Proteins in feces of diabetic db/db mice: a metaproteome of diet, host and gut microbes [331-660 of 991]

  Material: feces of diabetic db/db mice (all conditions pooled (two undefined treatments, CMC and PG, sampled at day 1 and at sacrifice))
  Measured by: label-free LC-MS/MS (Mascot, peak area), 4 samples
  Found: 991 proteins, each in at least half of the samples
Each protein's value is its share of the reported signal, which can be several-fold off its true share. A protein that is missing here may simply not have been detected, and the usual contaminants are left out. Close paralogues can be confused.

| gene name | name | organism | amount (ppm) | found in |
| --- | --- | --- | --- | --- |
| Uba52 | Ubiquitin-ribosomal protein eL40 fusion protein | Mus musculus | 64 | 2/4 |
| rpoC | DNA-directed RNA polymerase subunit beta' | Carboxydothermus hydrogenoformans | 63 | 3/4 |
| pyk | Pyruvate kinase | Lactobacillus delbrueckii | 63 | 4/4 |
| Q9ST58 | Serpin-Z1C | Triticum aestivum | 61 | 4/4 |
| rplE | Large ribosomal subunit protein uL5 | Herpetosiphon aurantiacus | 61 | 2/4 |
| acpP | Acyl carrier protein | Bacteroides vulgatus | 61 | 4/4 |
| Cdh1 | Cadherin-1 | Mus musculus | 60 | 4/4 |
| rpsC | Small ribosomal subunit protein uS3 | Bacteroides fragilis | 59 | 4/4 |
| pnp | Polyribonucleotide nucleotidyltransferase | Cytophaga hutchinsonii | 59 | 4/4 |
| nifJ | Pyruvate-flavodoxin oxidoreductase | Enterobacter agglomerans | 58 | 4/4 |
| Npc2 | NPC intracellular cholesterol transporter 2 | Mus musculus | 58 | 4/4 |
| argG | Argininosuccinate synthase | Clostridium phytofermentans | 58 | 3/4 |
| guaB | Inosine-5'-monophosphate dehydrogenase | Bacillus subtilis | 58 | 3/4 |
| Slc6a19 | Sodium-dependent neutral amino acid transporter B(0)AT1 | Mus musculus | 58 | 4/4 |
| rpsG | Small ribosomal subunit protein uS7 | Bacteroides thetaiotaomicron | 57 | 4/4 |
| groEL | Chaperonin GroEL | Caldicellulosiruptor saccharolyticus | 57 | 4/4 |
| rplA | Large ribosomal subunit protein uL1 | Chlamydia caviae | 57 | 4/4 |
| atpA | ATP synthase subunit alpha | Methylobacillus flagellatus | 54 | 3/4 |
| Defa21 | Alpha-defensin 21 | Mus musculus | 54 | 4/4 |
| rplA | Large ribosomal subunit protein uL1 | Bacteroides fragilis | 53 | 4/4 |
| fliC1 | Flagellin 1 | Proteus mirabilis | 53 | 3/4 |
| Pkm | Pyruvate kinase PKM | Mus musculus | 53 | 4/4 |
| rplB | Large ribosomal subunit protein uL2 | Carboxydothermus hydrogenoformans | 51 | 3/4 |
| rpoC | DNA-directed RNA polymerase subunit beta' | Clostridium phytofermentans | 51 | 4/4 |
| hisA | 1-(5-phosphoribosyl)-5-[(5-phosphoribosylamino)methylideneamino] imidazole-4-carboxamide isomerase | Pelobacter propionicus | 51 | 2/4 |
| fusA | Elongation factor G | Lactobacillus acidophilus | 50 | 4/4 |
| Myh4 | Myosin-4 | Mus musculus | 50 | 4/4 |
| Abcb1a | ATP-dependent translocase ABCB1 | Mus musculus | 50 | 3/4 |
| H2-Aa | H-2 class II histocompatibility antigen, A-D alpha chain | Mus musculus | 48 | 4/4 |
| nifJ | Pyruvate-flavodoxin oxidoreductase | Nostoc sp. | 48 | 4/4 |
| eno | Enolase | Acidiphilium cryptum | 47 | 3/4 |
| Hmgcs2 | Hydroxymethylglutaryl-CoA synthase, mitochondrial | Mus musculus | 47 | 2/4 |
| KTI1 | Kunitz-type trypsin inhibitor KTI1 | Glycine max | 46 | 4/4 |
| rpsS | Small ribosomal subunit protein uS19 | Lactobacillus acidophilus | 46 | 4/4 |
| rpsK | 30S ribosomal protein S11 | Clostridium phytofermentans | 45 | 4/4 |
| guaB | Inosine-5'-monophosphate dehydrogenase | Streptococcus pyogenes | 45 | 2/4 |
| Vdac1 | Non-selective voltage-gated ion channel VDAC1 | Mus musculus | 44 | 4/4 |
| rplL | 50S ribosomal protein L7/L12 | Lactobacillus reuteri | 44 | 4/4 |
| secA | Protein translocase subunit SecA | Clostridium phytofermentans | 44 | 4/4 |
| opgH | Glucans biosynthesis glucosyltransferase H | Ralstonia solanacearum | 43 | 4/4 |
| P16850 | Alpha-amylase/trypsin inhibitor CM1 | Triticum aestivum | 42 | 3/4 |
| glyA | Serine hydroxymethyltransferase | Coxiella burnetii | 42 | 4/4 |
| GAPC2 | Glyceraldehyde-3-phosphate dehydrogenase 2, cytosolic | Oryza sativa | 41 | 3/4 |
| rpsC | Small ribosomal subunit protein uS3 | Parabacteroides distasonis | 41 | 4/4 |
| Epcam | Epithelial cell adhesion molecule | Mus musculus | 41 | 4/4 |
| Dnah17 | Dynein axonemal heavy chain 17 | Mus musculus | 41 | 4/4 |
| pckA | Phosphoenolpyruvate carboxykinase (ATP) | Anaerobiospirillum succiniciproducens | 40 | 4/4 |
| tuf1 | Elongation factor Tu | Rhodopseudomonas palustris | 40 | 3/4 |
| rprY | Transcriptional regulatory protein RprY | Bacteroides fragilis | 40 | 4/4 |
| susC | TonB-dependent receptor SusC | Bacteroides thetaiotaomicron | 40 | 4/4 |
| pckA | Phosphoenolpyruvate carboxykinase (ATP) | Eubacterium eligens | 39 | 4/4 |
| rpmA | Large ribosomal subunit protein bL27 | Clostridium novyi | 39 | 2/4 |
| gdh | NAD-specific glutamate dehydrogenase | Clostridium symbiosum | 39 | 4/4 |
| TEF1 | Elongation factor 1-alpha | Triticum aestivum | 39 | 3/4 |
| P81713 | Bowman-Birk type trypsin inhibitor | Triticum aestivum | 38 | 4/4 |
| eno | Enolase | Bacteroides vulgatus | 38 | 4/4 |
| rplV | 50S ribosomal protein L22 | Eubacterium eligens | 38 | 2/4 |
| rplF | 50S ribosomal protein L6 | Lactobacillus sakei | 37 | 4/4 |
| etfA | Electron transfer flavoprotein subunit alpha | Bradyrhizobium diazoefficiens | 36 | 2/4 |
| tuf | Elongation factor Tu | Chlorobium limicola | 36 | 3/4 |
| Cth | Cystathionine gamma-lyase | Mus musculus | 36 | 4/4 |
| Eps8l3 | Epidermal growth factor receptor kinase substrate 8-like protein 3 | Mus musculus | 36 | 4/4 |
| rplS | Large ribosomal subunit protein bL19 | Alkaliphilus metalliredigens | 36 | 3/4 |
| greA | Transcription elongation factor GreA | Clostridium phytofermentans | 35 | 4/4 |
| rpsE | Small ribosomal subunit protein uS5 | Clostridium perfringens | 35 | 4/4 |
| Aldh2 | Aldehyde dehydrogenase, mitochondrial | Mus musculus | 35 | 4/4 |
| tuf | Elongation factor Tu | Akkermansia muciniphila | 35 | 4/4 |
| rpsO | 30S ribosomal protein S15 | Geobacter bemidjiensis | 35 | 4/4 |
| Clps | Colipase | Mus musculus | 34 | 3/4 |
| xylA | Xylose isomerase | Bacteroides vulgatus | 34 | 4/4 |
| Lgals3bp | Galectin-3-binding protein | Mus musculus | 33 | 4/4 |
| rpsJ | Small ribosomal subunit protein uS10 | Finegoldia magna | 33 | 3/4 |
| mutB | Methylmalonyl-CoA mutase large subunit | Porphyromonas gingivalis | 33 | 4/4 |
| Ezr | Ezrin | Mus musculus | 32 | 3/4 |
| purH | Bifunctional purine biosynthesis protein PurH | Bacteroides thetaiotaomicron | 32 | 4/4 |
| Vps29 | Vacuolar protein sorting-associated protein 29 | Mus musculus | 32 | 3/4 |
| tuf | Elongation factor Tu | Borrelia duttonii | 32 | 4/4 |
| Slc3a1 | Amino acid transporter heavy chain SLC3A1 | Mus musculus | 32 | 4/4 |
| gatB | Aspartyl/glutamyl-tRNA(Asn/Gln) amidotransferase subunit B | Pelobacter propionicus | 32 | 4/4 |
| Mdh1 | Malate dehydrogenase, cytoplasmic | Mus musculus | 32 | 4/4 |
| rplP | Large ribosomal subunit protein uL16 | Agathobacter rectalis | 32 | 4/4 |
| glyQS | Glycine--tRNA ligase | Clostridium cellulolyticum | 32 | 4/4 |
| Mep1a | Meprin A subunit alpha | Mus musculus | 31 | 4/4 |
| clpB | Chaperone protein ClpB | Bifidobacterium longum | 31 | 2/4 |
| dnaK | Chaperone protein DnaK | Streptococcus pneumoniae | 31 | 3/4 |
| Os05g0499100 | 19 kDa globulin | Oryza sativa | 31 | 4/4 |
| rplE | Large ribosomal subunit protein uL5 | Desulforamulus reducens | 31 | 2/4 |
| groEL | Chaperonin GroEL | Alkaliphilus metalliredigens | 31 | 4/4 |
| Smpdl3b | Acid sphingomyelinase-like phosphodiesterase 3b | Mus musculus | 30 | 4/4 |
| rpsB | 30S ribosomal protein S2 | Peptoclostridium difficile | 30 | 3/4 |
| rplK | Large ribosomal subunit protein uL11 | Syntrophus aciditrophicus | 30 | 2/4 |
| saeS | Histidine protein kinase SaeS | Staphylococcus epidermidis | 30 | 3/4 |
| LOX1.1 | Seed linoleate 13S-lipoxygenase-1 | Glycine max | 29 | 4/4 |
| tal | Probable transaldolase | Brachyspira hyodysenteriae | 29 | 3/4 |
| P03985 | T-cell receptor gamma chain C region C7.5 | Mus musculus | 29 | 2/4 |
| tuf | Elongation factor Tu | Bacillus licheniformis | 29 | 4/4 |
| pckA | Phosphoenolpyruvate carboxykinase (ATP) | Parabacteroides distasonis | 29 | 4/4 |
| rpoB | DNA-directed RNA polymerase subunit beta | Bacteroides fragilis | 29 | 4/4 |
| rplO | Large ribosomal subunit protein uL15 | Agathobacter rectalis | 29 | 3/4 |
| P0C5E5 | Prolamin PPROL 14E | Oryza sativa | 28 | 4/4 |
| groEL | Chaperonin GroEL | Bacillus licheniformis | 28 | 4/4 |
| rpsI | Small ribosomal subunit protein uS9 | Bacteroides fragilis | 28 | 4/4 |
| H2bc3 | Histone H2B type 1-B | Mus musculus | 28 | 3/4 |
| tuf | Elongation factor Tu | Eubacterium eligens | 28 | 4/4 |
| tuf1 | Elongation factor Tu 1 | Alkaliphilus metalliredigens | 28 | 3/4 |
| Uqcrc2 | Cytochrome b-c1 complex subunit 2, mitochondrial | Mus musculus | 27 | 4/4 |
| P01085 | Alpha-amylase inhibitor 0.19 | Triticum aestivum | 27 | 4/4 |
| LTP-2 | Non-specific lipid-transfer protein 2 | Oryza sativa | 27 | 4/4 |
| PER1 | 1-Cys peroxiredoxin PER1 | Triticum aestivum | 27 | 3/4 |
| nhaK | Sodium, potassium, lithium and rubidium/H(+) antiporter | Bacillus velezensis | 27 | 2/4 |
| dnaK | Chaperone protein DnaK | Sulcia muelleri | 26 | 4/4 |
| rplO | Large ribosomal subunit protein uL15 | Thermotoga neapolitana | 26 | 3/4 |
| pgk | Phosphoglycerate kinase | Bacteroides thetaiotaomicron | 26 | 4/4 |
| Prdx1 | Peroxiredoxin-1 | Mus musculus | 26 | 4/4 |
| OsI_014491 | Lectin | Oryza sativa | 25 | 4/4 |
| Dstn | Destrin | Mus musculus | 25 | 4/4 |
| rplS | Large ribosomal subunit protein bL19 | Bacteroides thetaiotaomicron | 25 | 4/4 |
| tuf | Elongation factor Tu | Leptospira biflexa | 25 | 4/4 |
| Fth1 | Ferritin heavy chain | Mus musculus | 24 | 4/4 |
| Mptx1 | Mucosal pentraxin | Mus musculus | 24 | 3/4 |
| Sod1 | Superoxide dismutase [Cu-Zn] | Mus musculus | 24 | 4/4 |
| rpsH | Small ribosomal subunit protein uS8 | Azobacteroides pseudotrichonymphae | 24 | 2/4 |
| rpoB | DNA-directed RNA polymerase subunit beta | Parabacteroides distasonis | 24 | 3/4 |
| Atp5f1b | ATP synthase F(1) complex catalytic subunit beta, mitochondrial | Mus musculus | 24 | 2/4 |
| Cubn | Cubilin | Mus musculus | 24 | 4/4 |
| typA | GTP-binding protein TypA/BipA homolog | Bacillus subtilis | 24 | 3/4 |
| Bsg | Basigin | Mus musculus | 23 | 3/4 |
| TIP3-2 | Aquaporin TIP3-2 | Zea mays | 23 | 2/4 |
| Hspa8 | Heat shock cognate 71 kDa protein | Mus musculus | 23 | 4/4 |
| Ywhae | 14-3-3 protein epsilon | Mus musculus | 23 | 4/4 |
| dnaK | Chaperone protein DnaK | Azobacteroides pseudotrichonymphae | 22 | 4/4 |
| Cox6c | Cytochrome c oxidase subunit 6C | Mus musculus | 22 | 3/4 |
| pnp | Polyribonucleotide nucleotidyltransferase | Parabacteroides distasonis | 22 | 3/4 |
| tuf | Elongation factor Tu | Flavobacterium johnsoniae | 22 | 2/4 |
| rpsJ | Small ribosomal subunit protein uS10 | Bacteroides fragilis | 22 | 3/4 |
| atpD1 | ATP synthase subunit beta 1 | Gluconobacter oxydans | 22 | 4/4 |
| gap | Glyceraldehyde-3-phosphate dehydrogenase | Bacteroides fragilis | 22 | 3/4 |
| groEL | Chaperonin GroEL | Lactobacillus acidophilus | 22 | 3/4 |
| Myl6 | Myosin light polypeptide 6 | Mus musculus | 21 | 4/4 |
| gapA | Glyceraldehyde-3-phosphate dehydrogenase | Haemophilus influenzae | 21 | 2/4 |
| Clrn3 | Clarin-3 | Mus musculus | 21 | 4/4 |
| H2-Ab1 | H-2 class II histocompatibility antigen, A beta chain | Mus musculus | 21 | 4/4 |
| Os06g0675700 | Probable alpha-glucosidase Os06g0675700 | Oryza sativa | 21 | 4/4 |
| rpsG | Small ribosomal subunit protein uS7 | Oceanobacillus iheyensis | 21 | 4/4 |
| clpB | Chaperone protein ClpB | Bacteroides thetaiotaomicron | 20 | 3/4 |
| Vnn1 | Pantetheinase | Mus musculus | 20 | 4/4 |
| Ca4 | Carbonic anhydrase 4 | Mus musculus | 20 | 4/4 |
| tsf | Elongation factor Ts | Alkaliphilus metalliredigens | 20 | 4/4 |
| rpsE | Small ribosomal subunit protein uS5 | Pelotomaculum thermopropionicum | 20 | 4/4 |
| Eno1 | Alpha-enolase | Mus musculus | 20 | 4/4 |
| tuf | Elongation factor Tu | Amoebophilus asiaticus | 20 | 4/4 |
| Ces2e | Pyrethroid hydrolase Ces2e | Mus musculus | 20 | 3/4 |
| Tff3 | Trefoil factor 3 | Mus musculus | 20 | 4/4 |
| Cox7a2 | Cytochrome c oxidase subunit 7A2, mitochondrial | Mus musculus | 20 | 4/4 |
| Myh9 | Myosin-9 | Mus musculus | 20 | 4/4 |
| Sqrdl | Sulfide:quinone oxidoreductase, mitochondrial | Mus musculus | 20 | 4/4 |
| rplK | Large ribosomal subunit protein uL11 | Clostridium beijerinckii | 20 | 4/4 |
| Npm1 | Nucleophosmin | Mus musculus | 19 | 4/4 |
| argG | Argininosuccinate synthase | Ehrlichia ruminantium | 19 | 4/4 |
| pgi | Glucose-6-phosphate isomerase | Staphylococcus aureus | 19 | 3/4 |
| Aco2 | Aconitate hydratase, mitochondrial | Mus musculus | 19 | 4/4 |
| rpsG | Small ribosomal subunit protein uS7 | Bacillus pumilus | 19 | 4/4 |
| rpsJ | Small ribosomal subunit protein uS10 | Caldanaerobacter subterraneus | 19 | 3/4 |
| accD5 | Probable propionyl-CoA carboxylase beta chain 5 | Mycobacterium tuberculosis | 19 | 4/4 |
| tuf1 | Elongation factor Tu 1 | Bartonella bacilliformis | 19 | 2/4 |
| fusA | Elongation factor G | Bacillus subtilis | 18 | 2/4 |
| tuf1 | Elongation factor Tu | Fibrobacter succinogenes | 18 | 3/4 |
| Cd36 | Platelet glycoprotein 4 | Mus musculus | 18 | 3/4 |
| gpmI | 2,3-bisphosphoglycerate-independent phosphoglycerate mutase | Clostridium phytofermentans | 18 | 3/4 |
| eno | Enolase | Lactobacillus acidophilus | 18 | 4/4 |
| Fabp6 | Gastrotropin | Mus musculus | 18 | 3/4 |
| eno | Enolase | Streptococcus thermophilus | 18 | 3/4 |
| gap1 | Glyceraldehyde-3-phosphate dehydrogenase 1 | Bacillus cereus | 18 | 2/4 |
| rplA | 50S ribosomal protein L1 | Clostridium cellulolyticum | 18 | 3/4 |
| guaB | Inosine-5'-monophosphate dehydrogenase | Aquifex aeolicus | 17 | 3/4 |
| rplV | 50S ribosomal protein L22 | Clostridium phytofermentans | 17 | 4/4 |
| rplA | Large ribosomal subunit protein uL1 | Lactobacillus gasseri | 17 | 4/4 |
| pnp | Polyribonucleotide nucleotidyltransferase | Rubrobacter xylanophilus | 17 | 3/4 |
| Psma6 | Proteasome subunit alpha type-6 | Mus musculus | 17 | 4/4 |
| mdh | Malate dehydrogenase | Flavobacterium frigidimaris | 17 | 4/4 |
| P05621 | Histone H2B.2 | Triticum aestivum | 17 | 2/4 |
| ribH | 6,7-dimethyl-8-ribityllumazine synthase | Clostridium botulinum | 17 | 3/4 |
| Treh | Trehalase | Mus musculus | 17 | 4/4 |
| rpsI | 30S ribosomal protein S9 | Rhodobacter sphaeroides | 17 | 4/4 |
| rpsM | 30S ribosomal protein S13 | Pelobacter carbinolicus | 16 | 3/4 |
| HSP70 | Heat shock 70 kDa protein | Zea mays | 16 | 4/4 |
| atpD | ATP synthase subunit beta | Myxococcus xanthus | 16 | 2/4 |
| uxaC | Uronate isomerase | Bacteroides fragilis | 16 | 4/4 |
| rpoB | DNA-directed RNA polymerase subunit beta | Caldanaerobacter subterraneus | 16 | 4/4 |
| infB | Translation initiation factor IF-2 | Bacteroides fragilis | 16 | 3/4 |
| Nherf1 | Na(+)/H(+) exchange regulatory cofactor NHE-RF1 | Mus musculus | 16 | 4/4 |
| BGLU1 | Beta-glucosidase 1 | Oryza sativa | 16 | 3/4 |
| Lyz1 | Lysozyme C-1 | Mus musculus | 16 | 4/4 |
| rpoC | DNA-directed RNA polymerase subunit beta' | Parabacteroides distasonis | 16 | 4/4 |
| metK | S-adenosylmethionine synthase | Bacillus clausii | 16 | 3/4 |
| rplS | Large ribosomal subunit protein bL19 | Parabacteroides distasonis | 15 | 3/4 |
| Obp2a | Odorant-binding protein 2a | Mus musculus | 15 | 4/4 |
| tpiA | Triosephosphate isomerase | Clostridium phytofermentans | 15 | 4/4 |
| Ceacam1 | Cell adhesion molecule CEACAM1 | Mus musculus | 15 | 4/4 |
| Myo7b | Unconventional myosin-VIIb | Mus musculus | 15 | 4/4 |
| tuf | Elongation factor Tu | Pelagibacter ubique | 15 | 2/4 |
| WAXY | Granule-bound starch synthase 1, chloroplastic/amyloplastic | Zea mays | 15 | 3/4 |
| Reg3g | Regenerating islet-derived protein 3-gamma | Mus musculus | 14 | 4/4 |
| cysS | Cysteine--tRNA ligase | Mycoplasma mobile | 14 | 4/4 |
| eno | Enolase | Syntrophus aciditrophicus | 14 | 4/4 |
| Ywhaz | 14-3-3 protein zeta/delta | Mus musculus | 14 | 4/4 |
| rplP | Large ribosomal subunit protein uL16 | Caldicellulosiruptor saccharolyticus | 14 | 2/4 |
| tuf | Elongation factor Tu | Streptomyces cinnamoneus | 14 | 3/4 |
| GAPC2 | Glyceraldehyde-3-phosphate dehydrogenase 2, cytosolic | Zea mays | 14 | 2/4 |
| rplP | 50S ribosomal protein L16 | Clostridium thermocellum | 14 | 4/4 |
| rsmI | Ribosomal RNA small subunit methyltransferase I | Micromonospora olivasterospora | 14 | 2/4 |
| Gfpt1 | Glutamine--fructose-6-phosphate aminotransferase [isomerizing] 1 | Mus musculus | 14 | 4/4 |
| TP_0608 | Uncharacterized protein TP_0608 | Treponema pallidum | 14 | 4/4 |
| Susd2 | Sushi domain-containing protein 2 | Mus musculus | 14 | 3/4 |
| ilvD | Dihydroxy-acid dehydratase | Clostridium phytofermentans | 14 | 4/4 |
| ilvD | Dihydroxy-acid dehydratase | Agathobacter rectalis | 14 | 4/4 |
| UAM3 | UDP-arabinopyranose mutase 3 | Oryza sativa | 14 | 3/4 |
| atpB | V-type ATP synthase beta chain | Peptoclostridium difficile | 13 | 4/4 |
| Tkt | Transketolase | Mus musculus | 13 | 4/4 |
| tuf1 | Elongation factor Tu | Chloroflexus aurantiacus | 13 | 2/4 |
| rpsE | Small ribosomal subunit protein uS5 | Bdellovibrio bacteriovorus | 13 | 4/4 |
| Hsp90ab1 | Heat shock protein HSP 90-beta | Mus musculus | 12 | 2/4 |
| eno | Enolase | Borreliella afzelii | 12 | 2/4 |
| rplC | 50S ribosomal protein L3 | Geobacter lovleyi | 12 | 4/4 |
| ppdK | Pyruvate, phosphate dikinase | Rickettsia bellii | 12 | 2/4 |
| Gpa33 | Cell surface A33 antigen | Mus musculus | 12 | 3/4 |
| Rps27a | Ubiquitin-ribosomal protein eS31 fusion protein | Mus musculus | 12 | 2/4 |
| rpsJ | Small ribosomal subunit protein uS10 | Lactobacillus acidophilus | 12 | 3/4 |
| Lgals3 | Galectin-3 | Mus musculus | 12 | 4/4 |
| recA | Protein RecA | Prevotella ruminicola | 12 | 4/4 |
| atpA | ATP synthase subunit alpha | Herpetosiphon aurantiacus | 12 | 4/4 |
| Ncstn | Nicastrin | Mus musculus | 12 | 4/4 |
| araA | L-arabinose isomerase | Bacteroides thetaiotaomicron | 12 | 3/4 |
| rplU | Large ribosomal subunit protein bL21 | Heliobacterium modesticaldum | 12 | 2/4 |
| SSP1546 | Uncharacterized protein SSP1546 | Staphylococcus saprophyticus | 11 | 3/4 |
| groEL | Chaperonin GroEL | Dictyoglomus thermophilum | 11 | 4/4 |
| Slc37a2 | Glucose-6-phosphate exchanger SLC37A2 | Mus musculus | 11 | 4/4 |
| RAG2 | Seed allergenic protein RAG2 | Oryza sativa | 11 | 4/4 |
| groEL | Chaperonin GroEL | Rickettsia akari | 11 | 4/4 |
| Mgst3 | Glutathione S-transferase 3, mitochondrial | Mus musculus | 11 | 4/4 |
| pdxB | Erythronate-4-phosphate dehydrogenase | Pseudomonas syringae | 11 | 4/4 |
| Myo1d | Unconventional myosin-Id | Mus musculus | 11 | 4/4 |
| frr | Ribosome-recycling factor | Agathobacter rectalis | 11 | 2/4 |
| ldh1 | L-lactate dehydrogenase 1 | Lactobacillus johnsonii | 11 | 4/4 |
| tuf | Elongation factor Tu | Pseudomonas fluorescens | 10 | 3/4 |
| Actn1 | Alpha-actinin-1 | Mus musculus | 10 | 4/4 |
| pgi | Glucose-6-phosphate isomerase | Bacillus clausii | 10 | 4/4 |
| uxaB | Altronate oxidoreductase | Bacillus halodurans | 10 | 3/4 |
| rplD | Large ribosomal subunit protein uL4 | Bacteroides fragilis | 10 | 4/4 |
| Cs | Citrate synthase, mitochondrial | Mus musculus | 10 | 3/4 |
| rpoZ | DNA-directed RNA polymerase subunit omega | Campylobacter concisus | 10 | 4/4 |
| Acadm | Medium-chain specific acyl-CoA dehydrogenase, mitochondrial | Mus musculus | 10 | 4/4 |
| rplU | Large ribosomal subunit protein bL21 | Porphyromonas gingivalis | 10 | 2/4 |
| ARF1 | ADP-ribosylation factor | Zea mays | 10 | 3/4 |
| TENA_E | Probable bifunctional TENA-E protein | Glycine max | 9.9 | 3/4 |
| Cd82 | CD82 antigen | Mus musculus | 9.9 | 3/4 |
| glgC | Glucose-1-phosphate adenylyltransferase | Eubacterium eligens | 9.8 | 4/4 |
| hslU | ATP-dependent protease ATPase subunit HslU | Lactobacillus johnsonii | 9.7 | 3/4 |
| H2bu2 | H2B.U histone 2 | Mus musculus | 9.6 | 2/4 |
| Ttr | Transthyretin | Mus musculus | 9.6 | 3/4 |
| UPTG | Alpha-1,4-glucan-protein synthase | Zea mays | 9.6 | 2/4 |
| Os03g0693800 | Putative germin-like protein 3-4 | Oryza sativa | 9.5 | 4/4 |
| rpsI | 30S ribosomal protein S9 | Lactobacillus brevis | 9.4 | 3/4 |
| gpmI | 2,3-bisphosphoglycerate-independent phosphoglycerate mutase | Bacteroides thetaiotaomicron | 9.4 | 3/4 |
| Mal2 | Protein MAL2 | Mus musculus | 9.3 | 3/4 |
| P12783 | Phosphoglycerate kinase, cytosolic | Triticum aestivum | 9.3 | 4/4 |
| Mdh2 | Malate dehydrogenase, mitochondrial | Mus musculus | 9.3 | 4/4 |
| Hadha | Trifunctional enzyme subunit alpha, mitochondrial | Mus musculus | 9.3 | 4/4 |
| Pdia3 | Protein disulfide-isomerase A3 | Mus musculus | 9 | 3/4 |
| tpiA | Triosephosphate isomerase | Bacteroides fragilis | 9 | 3/4 |
| P16159 | Alpha-amylase/trypsin inhibitor CM16 | Triticum aestivum | 9 | 3/4 |
| Cldn7 | Claudin-7 | Mus musculus | 8.9 | 4/4 |
| dnaK | Chaperone protein DnaK | Thermoanaerobacter pseudethanolicus | 8.9 | 4/4 |
| groEL | Chaperonin GroEL | Cytophaga hutchinsonii | 8.9 | 3/4 |
| S100a8 | Protein S100-A8 | Mus musculus | 8.9 | 4/4 |
| Anxa1 | Annexin A1 | Mus musculus | 8.9 | 4/4 |
| C3 | Complement C3 | Mus musculus | 8.8 | 3/4 |
| ychF | Ribosome-binding ATPase YchF | Mycoplasma pneumoniae | 8.8 | 4/4 |
| Q9ST57 | Serpin-Z2A | Triticum aestivum | 8.8 | 4/4 |
| rpsB | Small ribosomal subunit protein uS2 | Flavobacterium johnsoniae | 8.7 | 3/4 |
| Atp2a2 | Sarcoplasmic/endoplasmic reticulum calcium ATPase 2 | Mus musculus | 8.7 | 2/4 |
| P23150 | H-2 class II histocompatibility antigen, I-E alpha chain | Mus musculus | 8.6 | 4/4 |
| Hpx | Hemopexin | Mus musculus | 8.6 | 4/4 |
| rplE | Large ribosomal subunit protein uL5 | Lactobacillus gasseri | 8.5 | 3/4 |
| Tpm3 | Tropomyosin alpha-3 chain | Mus musculus | 8.5 | 4/4 |
| Apeh | Acylamino-acid-releasing enzyme | Mus musculus | 8.5 | 3/4 |
| Pls1 | Plastin-1 | Mus musculus | 8.4 | 3/4 |
| Clic1 | Chloride intracellular channel protein 1 | Mus musculus | 8.4 | 3/4 |
| rpsD | Small ribosomal subunit protein uS4 | Lactobacillus delbrueckii | 8.3 | 3/4 |
| Gstp1 | Glutathione S-transferase P 1 | Mus musculus | 8.3 | 3/4 |
| RA5 | Seed allergenic protein RA5 | Oryza sativa | 8.2 | 3/4 |
| scpA | Segregation and condensation protein A | Clostridium tetani | 8.2 | 2/4 |
| Lcn3 | Vomeronasal secretory protein 1 | Mus musculus | 8.1 | 4/4 |
| Hagh | Hydroxyacylglutathione hydrolase, mitochondrial | Mus musculus | 8.1 | 4/4 |
| grdC | Glycine/sarcosine/betaine reductase complex component C subunit beta | Eubacterium acidaminophilum | 8.1 | 3/4 |
| Eef1a1 | Elongation factor 1-alpha 1 | Mus musculus | 8 | 2/4 |
| fhs | Formate--tetrahydrofolate ligase | Neisseria meningitidis | 8 | 3/4 |
| Uqcrc1 | Cytochrome b-c1 complex subunit 1, mitochondrial | Mus musculus | 7.8 | 3/4 |
| Gstm1 | Glutathione S-transferase Mu 1 | Mus musculus | 7.7 | 3/4 |
| Actn4 | Alpha-actinin-4 | Mus musculus | 7.7 | 4/4 |
| rpsE | Small ribosomal subunit protein uS5 | Lactobacillus gasseri | 7.7 | 2/4 |
| groEL | Chaperonin GroEL | Lactococcus lactis | 7.6 | 3/4 |
| Muc19 | Mucin-19 | Mus musculus | 7.6 | 4/4 |
| rpsH | Small ribosomal subunit protein uS8 | Gloeobacter violaceus | 7.6 | 2/4 |
| dapL | LL-diaminopimelate aminotransferase | Eubacterium eligens | 7.6 | 3/4 |
| Phb2 | Prohibitin-2 | Mus musculus | 7.5 | 2/4 |
| Krt20 | Keratin, type I cytoskeletal 20 | Mus musculus | 7.5 | 4/4 |
| atpB | V-type ATP synthase beta chain | Clostridium thermocellum | 7.5 | 4/4 |
| metK | S-adenosylmethionine synthase | Clostridium botulinum | 7.2 | 4/4 |
| groEL | Chaperonin GroEL | Tannerella forsythia | 7.2 | 4/4 |
| pckA | Phosphoenolpyruvate carboxykinase (ATP) | Actinobacillus succinogenes | 7.2 | 3/4 |
| tuf | Elongation factor Tu | Agathobacter rectalis | 7.2 | 4/4 |
| Ybx1 | Y-box-binding protein 1 | Mus musculus | 7.1 | 4/4 |
| bcsE | Cyclic di-GMP binding protein BcsE | Escherichia coli | 7.1 | 2/4 |
| rplA | Large ribosomal subunit protein uL1 | Parabacteroides distasonis | 6.8 | 3/4 |
| rpsD | 30S ribosomal protein S4 | Clostridium phytofermentans | 6.8 | 3/4 |
| rpsC | Small ribosomal subunit protein uS3 | Alkaliphilus metalliredigens | 6.8 | 2/4 |
| rpsG | Small ribosomal subunit protein uS7 | Mycoplasmoides gallisepticum | 6.8 | 3/4 |
| lysS | Lysine--tRNA ligase | Parabacteroides distasonis | 6.7 | 3/4 |
| eno | Enolase | Clostridium beijerinckii | 6.6 | 3/4 |
| Aldh1a1 | Aldehyde dehydrogenase 1A1 | Mus musculus | 6.6 | 3/4 |
| Gmds | GDP-mannose 4,6 dehydratase | Mus musculus | 6.6 | 4/4 |
| infB | Translation initiation factor IF-2 | Clostridium phytofermentans | 6.6 | 2/4 |
| folD1 | Bifunctional protein FolD 1 | Thiomicrospira crunogena | 6.6 | 2/4 |
| grdB | Glycine reductase complex component B subunit gamma | Clostridium litorale | 6.4 | 2/4 |
| Hadh | Hydroxyacyl-coenzyme A dehydrogenase, mitochondrial | Mus musculus | 6.4 | 2/4 |
| gpmA1 | 2,3-bisphosphoglycerate-dependent phosphoglycerate mutase 1 | Lactobacillus johnsonii | 6.4 | 3/4 |
| Psma8 | Proteasome subunit alpha type-7-like | Mus musculus | 6.4 | 4/4 |
| groEL | Chaperonin GroEL | Oceanobacillus iheyensis | 6.4 | 4/4 |
| rpsD | Small ribosomal subunit protein uS4 | Methylorubrum extorquens | 6.3 | 2/4 |